== Bos taurus CACYBP (Calcyclin-binding protein) [Q3T168] ==

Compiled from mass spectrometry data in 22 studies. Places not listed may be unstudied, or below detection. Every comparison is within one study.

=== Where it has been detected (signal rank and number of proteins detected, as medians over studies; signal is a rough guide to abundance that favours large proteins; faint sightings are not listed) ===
* soft palate epithelial cells (Bos taurus with Foot-and-mouth disease virus) [#130 of 2400 (1 study)]
* anterior pituitary [#330 of 3800 (1 study)]
* testis [#380 of 4400 (1 study)]
* granulosa cells [#560 of 4100 (1 study)]
* myoblasts [#700 of 4800 (1 study)]
* submandibular gland [#630 of 3100 (1 study)]
* oocytes [#310 of 700 (2 studies, 240 to 380)]
* arcuate nucleus [#980 of 4300 (1 study)]
* corpus luteum [#620 of 1700 (1 study)]
* rumen epithelium [#860 of 3000 (1 study)]
* endometrial epithelial cells [#650 of 1700 (1 study)]
* liver [#430 of 720 (1 study)]
* vitreous humor [#550 of 1200 (1 study)]
* cerebral cortex [#620 of 1200 (1 study)]
* cumulus cells [#870 of 2100 (1 study)]
* blastocyst [#900 of 2200 (2 studies, 660 to 1100)]
* kidney [#1500 of 5200 (1 study)]
* MDBK cells (Bos taurus with Caprine alphaherpesvirus 1) [#2100 of 3100 (1 study)]
* MDBK cells [#2100 of 3100 (1 study)]

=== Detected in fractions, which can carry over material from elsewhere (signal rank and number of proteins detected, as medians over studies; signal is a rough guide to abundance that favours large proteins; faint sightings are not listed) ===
* vitreous humor, extracellular vesicles [#170 of 970 (1 study)]
* BL20 cells, extracellular vesicles (Bos taurus with Theileria annulata) [#220 of 810 (1 study)]
* oviduct, decellularized extracellular matrix [#680 of 2500 (1 study)]

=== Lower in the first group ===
* conventional differentiation medium vs undifferentiated myoblasts in myoblast medium [primary bovine myoblast lines derived from skeletal muscle and expanded in culture]: 1.8x (n=2)

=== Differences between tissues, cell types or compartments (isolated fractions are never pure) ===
* endometrium vs oviduct [Bos taurus decellularized extracellular matrix]: 1.8x lower (n=10)